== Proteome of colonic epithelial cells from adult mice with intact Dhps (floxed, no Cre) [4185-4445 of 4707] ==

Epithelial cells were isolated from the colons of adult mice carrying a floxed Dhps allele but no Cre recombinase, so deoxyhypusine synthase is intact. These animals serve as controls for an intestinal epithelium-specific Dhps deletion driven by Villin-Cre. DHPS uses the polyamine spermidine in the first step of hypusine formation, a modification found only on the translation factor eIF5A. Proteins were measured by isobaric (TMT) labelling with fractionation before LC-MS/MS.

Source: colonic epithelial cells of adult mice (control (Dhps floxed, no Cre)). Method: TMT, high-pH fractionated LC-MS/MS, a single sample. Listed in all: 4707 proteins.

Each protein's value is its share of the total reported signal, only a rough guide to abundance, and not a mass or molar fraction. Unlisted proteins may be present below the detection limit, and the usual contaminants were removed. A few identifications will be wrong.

4185. Interleukin-1 receptor antagonist protein (Il1rn)	2.5 ppm
4186. Phosphatidylinositol N-acetylglucosaminyltransferase subunit Q (Pigq)	2.5 ppm
4187. Protein KRI1 homolog (Kri1)	2.5 ppm
4188. DCN1-like protein 1 (Dcun1d1)	2.5 ppm
4189. Transcription factor CP2-like protein 1 (Tfcp2l1)	2.5 ppm
4190. Mediator of RNA polymerase II transcription subunit 17 (Med17)	2.5 ppm
4191. ATPase WRNIP1 (Wrnip1)	2.5 ppm
4192. Histone-arginine methyltransferase CARM1 (Carm1)	2.5 ppm
4193. Caveolae-associated protein 2 (Cavin2)	2.5 ppm
4194. Claudin-23 (Cldn23)	2.5 ppm
4195. Galactosylgalactosylxylosylprotein 3-beta-glucuronosyltransferase 3 (B3gat3)	2.5 ppm
4196. Serine/threonine-protein kinase 38-like (Stk38l)	2.5 ppm
4197. Protein RRP5 homolog (Pdcd11)	2.5 ppm
4198. Transmembrane protein 51 (Tmem51)	2.5 ppm
4199. DNA-directed RNA polymerases I and III subunit RPAC1 (Polr1c)	2.5 ppm
4200. 5'-nucleotidase domain-containing protein 3 (Nt5dc3)	2.5 ppm
4201. RNA-binding protein 12 (Rbm12)	2.5 ppm
4202. Adenylate cyclase type 9 (Adcy9)	2.4 ppm
4203. Activating signal cointegrator 1 (Trip4)	2.4 ppm
4204. Ubiquitin-like modifier-activating enzyme ATG7 (Atg7)	2.4 ppm
4205. Antiviral innate immune response effector IFIT1 (Ifit1)	2.4 ppm
4206. Inactive rhomboid protein 2 (Rhbdf2)	2.4 ppm
4207. Coiled-coil domain-containing protein 12 (Ccdc12)	2.4 ppm
4208. Lysine-specific demethylase 5A (Kdm5a)	2.4 ppm
4209. Secernin-2 (Scrn2)	2.4 ppm
4210. N-acyl-phosphatidylethanolamine-hydrolyzing phospholipase D (Napepld)	2.4 ppm
4211. NEDD4 family-interacting protein 2 (Ndfip2)	2.4 ppm
4212. Rho GTPase-activating protein 18 (Arhgap18)	2.4 ppm
4213. Monocyte differentiation antigen CD14 (Cd14)	2.4 ppm
4214. Probable ATP-dependent RNA helicase DDX56 (Ddx56)	2.4 ppm
4215. Trafficking protein particle complex subunit 9 (Trappc9)	2.4 ppm
4216. E3 ubiquitin-protein ligase BRE1A (Rnf20)	2.4 ppm
4217. MLV-related proviral Env polyprotein (P10404)	2.4 ppm
4218. WD repeat-containing protein 13 (Wdr13)	2.4 ppm
4219. Protein O-mannose kinase (Pomk)	2.4 ppm
4220. CCAAT/enhancer-binding protein zeta (Cebpz)	2.4 ppm
4221. Crk-like protein (Crkl)	2.4 ppm
4222. AP-2 complex subunit sigma (Ap2s1)	2.4 ppm
4223. GPI alpha-1,2-mannosyltransferase 3 (Pigb)	2.4 ppm
4224. RWD domain-containing protein 1 (Rwdd1)	2.4 ppm
4225. 3-ketoacyl-CoA thiolase B, peroxisomal (Acaa1b)	2.4 ppm
4226. Ribosomal RNA processing protein 1 homolog B (Rrp1b)	2.4 ppm
4227. Condensin complex subunit 2 (Ncaph)	2.4 ppm
4228. Mitogen-activated protein kinase 9 (Mapk9)	2.4 ppm
4229. Fructose-bisphosphate aldolase C (Aldoc)	2.4 ppm
4230. tRNA (guanine(6)-N(2))-methyltransferase THUMP3 (Thumpd3)	2.4 ppm
4231. Mediator of RNA polymerase II transcription subunit 15 (Med15)	2.3 ppm
4232. Replication factor C subunit 5 (Rfc5)	2.3 ppm
4233. NAD-dependent protein lipoamidase sirtuin-4, mitochondrial (Sirt4)	2.3 ppm
4234. FGFR1 oncogene partner 2 homolog (Fgfr1op2)	2.3 ppm
4235. Ankyrin repeat and IBR domain-containing protein 1 (Ankib1)	2.3 ppm
4236. Rho GTPase-activating protein 32 (Arhgap32)	2.3 ppm
4237. RNA polymerase II subunit A C-terminal domain phosphatase (Ctdp1)	2.3 ppm
4238. NIPA-like protein 2 (Nipal2)	2.3 ppm
4239. Methylthioribulose-1-phosphate dehydratase (Apip)	2.3 ppm
4240. Nicotinate phosphoribosyltransferase (Naprt)	2.3 ppm
4241. N(6)-adenosine-methyltransferase catalytic subunit METTL3 (Mettl3)	2.3 ppm
4242. Uncharacterized protein C1orf198 homolog (Q8C3W1)	2.3 ppm
4243. C-type lectin domain family 2 member H (Clec2h)	2.3 ppm
4244. Histone-lysine N-methyltransferase SETD2 (Setd2)	2.3 ppm
4245. RUN domain-containing protein 1 (Rundc1)	2.3 ppm
4246. Neuroendocrine convertase 1 (Pcsk1)	2.3 ppm
4247. PAX-interacting protein 1 (Paxip1)	2.3 ppm
4248. Pyridine nucleotide-disulfide oxidoreductase domain-containing protein 2 (Pyroxd2)	2.3 ppm
4249. Nuclear receptor coactivator 5 (Ncoa5)	2.3 ppm
4250. Hsp70-binding protein 1 (Hspbp1)	2.3 ppm
4251. Leiomodin-1 (Lmod1)	2.3 ppm
4252. Peptidyl-prolyl cis-trans isomerase NIMA-interacting 1 (Pin1)	2.3 ppm
4253. AMP deaminase 3 (Ampd3)	2.3 ppm
4254. Prostamide/prostaglandin F synthase (Prxl2b)	2.2 ppm
4255. Glutaredoxin-like protein C5orf63 homolog (Q9CWB7)	2.2 ppm
4256. Ephrin type-A receptor 1 (Epha1)	2.2 ppm
4257. MAU2 chromatid cohesion factor homolog (Mau2)	2.2 ppm
4258. Bromodomain-containing protein 2 (Brd2)	2.2 ppm
4259. Exosome complex component RRP43 (Exosc8)	2.2 ppm
4260. Cdc42 effector protein 4 (Cdc42ep4)	2.2 ppm
4261. Phosphatidylinositol 4,5-bisphosphate 5-phosphatase A (Inpp5j)	2.2 ppm
4262. Lysophosphatidylcholine acyltransferase 1 (Lpcat1)	2.2 ppm
4263. Haptoglobin (Hp)	2.2 ppm
4264. Enhancer of mRNA-decapping protein 3 (Edc3)	2.2 ppm
4265. TBC1 domain family member 9B (Tbc1d9b)	2.2 ppm
4266. Protein phosphatase 1H (Ppm1h)	2.2 ppm
4267. Lysine-specific demethylase 6A (Kdm6a)	2.2 ppm
4268. FHF complex subunit HOOK-interacting protein 1B (Fhip1b)	2.2 ppm
4269. Mineralization regulator ANKH (Ankh)	2.2 ppm
4270. TBC1 domain family member 23 (Tbc1d23)	2.2 ppm
4271. Myeloid leukemia factor 2 (Mlf2)	2.2 ppm
4272. Ferritin light chain 1 (Ftl1)	2.2 ppm
4273. TGF-beta-activated kinase 1 and MAP3K7-binding protein 1 (Tab1)	2.1 ppm
4274. HIG1 domain family member 1A, mitochondrial (Higd1a)	2.1 ppm
4275. Acid sphingomyelinase-like phosphodiesterase 3b (Smpdl3b)	2.1 ppm
4276. Aldehyde dehydrogenase family 3 member B1 (Aldh3b1)	2.1 ppm
4277. LysM and putative peptidoglycan-binding domain-containing protein 3 (Lysmd3)	2.1 ppm
4278. PDZ and LIM domain protein 7 (Pdlim7)	2.1 ppm
4279. RNA-binding protein 34 (Rbm34)	2.1 ppm
4280. F-box/LRR-repeat protein 20 (Fbxl20)	2.1 ppm
4281. Nectin-1 (Nectin1)	2.1 ppm
4282. Gamma-tubulin complex component 3 (Tubgcp3)	2.1 ppm
4283. AarF domain-containing protein kinase 1 (Adck1)	2.1 ppm
4284. Gamma-glutamylaminecyclotransferase (Ggact)	2.1 ppm
4285. N-terminal Xaa-Pro-Lys N-methyltransferase 1 (Ntmt1)	2.1 ppm
4286. Syncollin (Sycn)	2.1 ppm
4287. Cyclin-dependent kinase 2 (Cdk2)	2.1 ppm
4288. RNA-binding protein 28 (Rbm28)	2.1 ppm
4289. Prostaglandin G/H synthase 1 (Ptgs1)	2.1 ppm
4290. cAMP-dependent protein kinase catalytic subunit beta (Prkacb)	2.1 ppm
4291. Mpv17-like protein 2 (Mpv17l2)	2.1 ppm
4292. cGMP-specific 3',5'-cyclic phosphodiesterase (Pde5a)	2.1 ppm
4293. UV excision repair protein RAD23 homolog A (Rad23a)	2.1 ppm
4294. GrpE protein homolog 2, mitochondrial (Grpel2)	2.1 ppm
4295. USP6 N-terminal-like protein (Usp6nl)	2.1 ppm
4296. F-box-like/WD repeat-containing protein TBL1X (Tbl1x)	2.1 ppm
4297. Serine/threonine-protein phosphatase 6 regulatory ankyrin repeat subunit A (Ankrd28)	2 ppm
4298. Copper chaperone for superoxide dismutase (Ccs)	2 ppm
4299. Latexin (Lxn)	2 ppm
4300. Tyrosine-protein phosphatase non-receptor type 23 (Ptpn23)	2 ppm
4301. Anaphase-promoting complex subunit 5 (Anapc5)	2 ppm
4302. Fer-1-like protein 4 (Fer1l4)	2 ppm
4303. Coiled-coil domain-containing protein 186 (Ccdc186)	2 ppm
4304. Neuromodulin (Gap43)	2 ppm
4305. DNA primase large subunit (Prim2)	2 ppm
4306. Tsukushi (Tsku)	2 ppm
4307. Catenin alpha-2 (Ctnna2)	2 ppm
4308. Protein Wiz (Wiz)	2 ppm
4309. 2-hydroxyacyl-CoA lyase 1 (Hacl1)	2 ppm
4310. Nucleolar protein 8 (Nol8)	2 ppm
4311. Trafficking kinesin-binding protein 1 (Trak1)	2 ppm
4312. Z-DNA-binding protein 1 (Zbp1)	2 ppm
4313. E3 ubiquitin-protein ligase TRIM33 (Trim33)	2 ppm
4314. Protein SPT2 homolog (Spty2d1)	2 ppm
4315. Sodium/calcium exchanger 1 (Slc8a1)	2 ppm
4316. Histone-lysine N-methyltransferase, H3 lysine-36 specific (Nsd1)	2 ppm
4317. Potassium channel subfamily K member 1 (Kcnk1)	2 ppm
4318. Plexin-A2 (Plxna2)	2 ppm
4319. Ephrin type-B receptor 3 (Ephb3)	2 ppm
4320. Exostosin-like 3 (Extl3)	2 ppm
4321. Mini-chromosome maintenance complex-binding protein (Mcmbp)	2 ppm
4322. Nucleolar protein 11 (Nol11)	2 ppm
4323. Mediator of RNA polymerase II transcription subunit 16 (Med16)	2 ppm
4324. LIM domain kinase 2 (Limk2)	2 ppm
4325. Serine/threonine-protein kinase PAK 4 (Pak4)	2 ppm
4326. Prolyl endopeptidase-like (Prepl)	1.9 ppm
4327. 1-phosphatidylinositol 4,5-bisphosphate phosphodiesterase gamma-2 (Plcg2)	1.9 ppm
4328. Polyamine-transporting ATPase 13A3 (Atp13a3)	1.9 ppm
4329. tRNA (adenine(58)-N(1))-methyltransferase non-catalytic subunit TRM6 (Trmt6)	1.9 ppm
4330. Protein-associating with the carboxyl-terminal domain of ezrin (Scyl3)	1.9 ppm
4331. Tudor domain-containing protein 7 (Tdrd7)	1.9 ppm
4332. Fermitin family homolog 3 (Fermt3)	1.9 ppm
4333. Laminin subunit beta-1 (Lamb1)	1.9 ppm
4334. Arf-GAP with Rho-GAP domain, ANK repeat and PH domain-containing protein 1 (Arap1)	1.9 ppm
4335. Phosphatidylinositol 4-kinase beta (Pi4kb)	1.9 ppm
4336. Ectonucleoside triphosphate diphosphohydrolase 7 (Entpd7)	1.9 ppm
4337. Neogenin (Neo1)	1.9 ppm
4338. LanC-like protein 2 (Lancl2)	1.9 ppm
4339. Rapamycin-insensitive companion of mTOR (Rictor)	1.9 ppm
4340. Rab-like protein 6 (Rabl6)	1.9 ppm
4341. CKLF-like MARVEL transmembrane domain-containing protein 4 (Cmtm4)	1.9 ppm
4342. Proline-rich protein 14 (Prr14)	1.9 ppm
4343. Sphingolipid delta(4)-desaturase DES1 (Degs1)	1.9 ppm
4344. Microtubule-associated protein 1S (Map1s)	1.9 ppm
4345. Adaptin ear-binding coat-associated protein 2 (Necap2)	1.9 ppm
4346. ER degradation-enhancing alpha-mannosidase-like protein 2 (Edem2)	1.9 ppm
4347. Rho guanine nucleotide exchange factor 12 (Arhgef12)	1.9 ppm
4348. UPF0688 protein C1orf174 homolog (Q80WR5)	1.9 ppm
4349. Protein FAM98A (Fam98a)	1.9 ppm
4350. Vitamin D-binding protein (Gc)	1.9 ppm
4351. rRNA methyltransferase 3, mitochondrial (Mrm3)	1.9 ppm
4352. Peptidyl-prolyl cis-trans isomerase-like 3 (Ppil3)	1.9 ppm
4353. Signal-induced proliferation-associated 1-like protein 1 (Sipa1l1)	1.9 ppm
4354. Glycogen synthase kinase-3 alpha (Gsk3a)	1.9 ppm
4355. PSME3-interacting protein (Psme3ip1)	1.9 ppm
4356. ATP-dependent RNA helicase DHX29 (Dhx29)	1.9 ppm
4357. Bis(monoacylglycero)phosphate synthase CLN5 (Cln5)	1.9 ppm
4358. Cancer-related nucleoside-triphosphatase homolog (Ntpcr)	1.9 ppm
4359. Serine/arginine-rich splicing factor 9 (Srsf9)	1.8 ppm
4360. Apoptosis-resistant E3 ubiquitin protein ligase 1 (Arel1)	1.8 ppm
4361. Diacylglycerol kinase epsilon (Dgke)	1.8 ppm
4362. Decorin (Dcn)	1.8 ppm
4363. Myotubularin (Mtm1)	1.8 ppm
4364. High affinity cGMP-specific 3',5'-cyclic phosphodiesterase 9A (Pde9a)	1.8 ppm
4365. Plasma membrane calcium-transporting ATPase 4 (Atp2b4)	1.8 ppm
4366. Probable E3 ubiquitin-protein ligase HERC4 (Herc4)	1.8 ppm
4367. ATP synthase mitochondrial F1 complex assembly factor 1 (Atpaf1)	1.8 ppm
4368. E3 ubiquitin-protein ligase ZNF598 (Znf598)	1.8 ppm
4369. 2-oxoglutarate and iron-dependent oxygenase domain-containing protein 3 (Ogfod3)	1.8 ppm
4370. Transmembrane protein 143 (Tmem143)	1.8 ppm
4371. U8 snoRNA-decapping enzyme (Nudt16)	1.8 ppm
4372. Steroid hormone receptor ERR1 (Esrra)	1.8 ppm
4373. SID1 transmembrane family member 2 (Sidt2)	1.8 ppm
4374. SH2B adapter protein 1 (Sh2b1)	1.8 ppm
4375. Vacuolar protein-sorting-associated protein 36 (Vps36)	1.8 ppm
4376. DNA repair protein XRCC1 (Xrcc1)	1.8 ppm
4377. RNA-binding protein PNO1 (Pno1)	1.8 ppm
4378. Nucleolar protein 4-like (Nol4l)	1.8 ppm
4379. Bromodomain-containing protein 7 (Brd7)	1.8 ppm
4380. Ribonuclease H2 subunit B (Rnaseh2b)	1.8 ppm
4381. Protein MEMO1 (Memo1)	1.8 ppm
4382. Anaphase-promoting complex subunit 2 (Anapc2)	1.8 ppm
4383. Beta-2-glycoprotein 1 (Apoh)	1.8 ppm
4384. Hyccin 2 (Hycc2)	1.8 ppm
4385. U3 small nucleolar RNA-associated protein 4 homolog (Utp4)	1.8 ppm
4386. Dolichyl-diphosphooligosaccharide--protein glycosyltransferase subunit TUSC3 (Tusc3)	1.8 ppm
4387. Mitotic-spindle organizing protein 1 (Mzt1)	1.8 ppm
4388. NK-tumor recognition protein (Nktr)	1.8 ppm
4389. Replication factor C subunit 3 (Rfc3)	1.7 ppm
4390. Tandem C2 domains nuclear protein (Tc2n)	1.7 ppm
4391. Ubiquitin carboxyl-terminal hydrolase 30 (Usp30)	1.7 ppm
4392. Inhibitor of nuclear factor kappa-B kinase subunit beta (Ikbkb)	1.7 ppm
4393. Calsyntenin-1 (Clstn1)	1.7 ppm
4394. Ig heavy chain V region X44 (P01807)	1.7 ppm
4395. Serine/Arginine-related protein 53 (Rsrc1)	1.7 ppm
4396. Cingulin-like protein 1 (Cgnl1)	1.7 ppm
4397. Lysosomal phospholipase A and acyltransferase (Pla2g15)	1.7 ppm
4398. Ankyrin repeat domain-containing protein 22 (Ankrd22)	1.7 ppm
4399. Transmembrane protein 62 (Tmem62)	1.7 ppm
4400. Unconventional myosin-IXb (Myo9b)	1.7 ppm
4401. Nicotinamide/nicotinic acid mononucleotide adenylyltransferase 3 (Nmnat3)	1.7 ppm
4402. RNA-binding protein FXR1 (Fxr1)	1.7 ppm
4403. Tubulin gamma-1 chain (Tubg1)	1.7 ppm
4404. Partner of Y14 and mago (Pym1)	1.7 ppm
4405. NAD kinase (Nadk)	1.7 ppm
4406. Attractin-like protein 1 (Atrnl1)	1.7 ppm
4407. Protein FAM83F (Fam83f)	1.7 ppm
4408. Nucleoporin Nup43 (Nup43)	1.7 ppm
4409. HBS1-like protein (Hbs1l)	1.7 ppm
4410. Splicing regulator ARVCF (Arvcf)	1.7 ppm
4411. DNA methyltransferase 1-associated protein 1 (Dmap1)	1.6 ppm
4412. Serine/threonine-protein kinase STK11 (Stk11)	1.6 ppm
4413. CXXC-type zinc finger protein 1 (Cxxc1)	1.6 ppm
4414. Chromosome alignment-maintaining phosphoprotein 1 (Champ1)	1.6 ppm
4415. Protein BNIP5 (Bnip5)	1.6 ppm
4416. Protein O-mannosyl-transferase 1 (Pomt1)	1.6 ppm
4417. Vesicle-associated membrane protein 4 (Vamp4)	1.6 ppm
4418. EH domain-binding protein 1-like protein 1 (Ehbp1l1)	1.6 ppm
4419. Uracil phosphoribosyltransferase homolog (Uprt)	1.6 ppm
4420. Polyhomeotic-like protein 2 (Phc2)	1.6 ppm
4421. Transducin-like enhancer protein 3 (Tle3)	1.6 ppm
4422. Protein FAM83G (Fam83g)	1.6 ppm
4423. Zinc finger FYVE domain-containing protein 1 (Zfyve1)	1.6 ppm
4424. Dedicator of cytokinesis protein 2 (Dock2)	1.6 ppm
4425. Transcription elongation factor A protein 3 (Tcea3)	1.6 ppm
4426. DnaJ homolog subfamily C member 9 (Dnajc9)	1.6 ppm
4427. Thrombospondin-1 (Thbs1)	1.6 ppm
4428. Ras-related protein Rab-17 (Rab17)	1.6 ppm
4429. 55 kDa erythrocyte membrane protein (Mpp1)	1.6 ppm
4430. Cysteine-rich protein 2 (Crip2)	1.6 ppm
4431. Mediator of RNA polymerase II transcription subunit 27 (Med27)	1.6 ppm
4432. Germinal-center associated nuclear protein (Mcm3ap)	1.6 ppm
4433. Peroxisomal targeting signal 1 receptor (Pex5)	1.6 ppm
4434. Replication protein A 14 kDa subunit (Rpa3)	1.6 ppm
4435. Transcription initiation factor TFIID subunit 9 (Taf9)	1.6 ppm
4436. GA-binding protein alpha chain (Gabpa)	1.6 ppm
4437. Deubiquitinating protein VCPIP1 (Vcpip1)	1.6 ppm
4438. Synaptosomal-associated protein 47 (Snap47)	1.6 ppm
4439. Single-strand selective monofunctional uracil DNA glycosylase (Smug1)	1.5 ppm
4440. Serine/threonine-protein kinase N1 (Pkn1)	1.5 ppm
4441. Arf-GAP with SH3 domain, ANK repeat and PH domain-containing protein 1 (Asap1)	1.5 ppm
4442. Serine/threonine-protein kinase WNK1 (Wnk1)	1.5 ppm
4443. Serine/threonine-protein kinase 17B (Stk17b)	1.5 ppm
4444. Transmembrane protein 131 (Tmem131)	1.5 ppm
4445. Mediator of RNA polymerase II transcription subunit 22 (Med22)	1.5 ppm